Title: Prothrombin (F2) in Equus caballus

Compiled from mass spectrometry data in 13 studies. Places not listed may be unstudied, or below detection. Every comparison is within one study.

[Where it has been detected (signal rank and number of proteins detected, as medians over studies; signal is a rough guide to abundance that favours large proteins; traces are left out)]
synovial fluid: no. 16 of 420 (2 studies, 7 to 24)
blood plasma: no. 28 of 110 (2 studies, 27 to 30)
peritoneal fluid: no. 32 of 100 (1 study)
superficial digital flexor tendon: no. 220 of 4600 (1 study)
dental pulp: no. 100 of 880 (1 study)
common digital extensor tendon: no. 220 of 3800 (1 study)
left atrium: no. 210 of 3100 (3 studies, 190 to 410)
deep digital flexor tendon: no. 290 of 3900 (1 study)
right atrium: no. 320 of 3900 (2 studies, 200 to 440)
articular cartilage: no. 380 of 3000 (1 study)
right ventricle: no. 470 of 4600 (1 study)
endometrium: no. 360 of 2000 (1 study)
left ventricle: no. 510 of 3600 (2 studies, 420 to 610)

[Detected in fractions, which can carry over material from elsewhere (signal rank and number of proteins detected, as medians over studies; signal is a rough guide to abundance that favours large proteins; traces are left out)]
synovial fluid, depleted of abundant proteins: no. 7 of 280 (1 study)
blood plasma, depleted of abundant proteins: no. 38 of 930 (1 study)